**Aedes aegypti UGP UTP--glucose-1-phosphate uridylyltransferase [Q58I82]**

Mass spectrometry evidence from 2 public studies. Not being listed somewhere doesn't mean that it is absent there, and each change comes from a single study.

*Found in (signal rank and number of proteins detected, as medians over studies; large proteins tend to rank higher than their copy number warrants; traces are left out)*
testis (Aedes aegypti with Wolbachia pipientis)	no. 100 of 2400 (1 study)
embryo (Aedes aegypti with Wolbachia pipientis)	no. 450 of 1000 (1 study)
midgut	no. 1200 of 2900 (1 study)

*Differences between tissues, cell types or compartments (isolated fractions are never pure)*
early embryo vs testis, in Aedes aegypti: 3.5x lower (n=3)